## PF3D7_1455800 (LCCL domain-containing protein) in Plasmodium falciparum

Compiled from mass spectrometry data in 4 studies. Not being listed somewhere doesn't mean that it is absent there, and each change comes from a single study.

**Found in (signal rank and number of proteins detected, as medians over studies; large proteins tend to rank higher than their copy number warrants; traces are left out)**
stage V gametocytes  no. 77 of 2300 (1 study)
cultured cells  no. 850 of 4100 (1 study)
gametocytes  no. 2600 of 4300 (1 study)

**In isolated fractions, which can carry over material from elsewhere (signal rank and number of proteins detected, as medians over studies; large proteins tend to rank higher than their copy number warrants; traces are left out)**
gametocytes, 45-60% sucrose fraction  no. 21 of 1700 (1 study)
gametocytes, 35-45% sucrose fraction  no. 35 of 1700 (1 study)
gametocytes, 25-35% sucrose fraction  no. 110 of 1600 (1 study)

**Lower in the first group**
GID1 knockout vs wild type [Plasmodium falciparum parasites in cultured human red blood cells, whole cell lysate]: 2.3x (n=5)
GID2 knockout vs wild type [Plasmodium falciparum parasites in cultured human red blood cells, whole cell lysate]: 3.3x (n=5)

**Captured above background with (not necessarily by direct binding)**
Pfs230-FLAG pull-down vs wild-type (untagged) pull-down [anti-FLAG pull-downs from stage V gametocytes of Plasmodium falciparum NF54/iGP2]: 3.2x (n=3)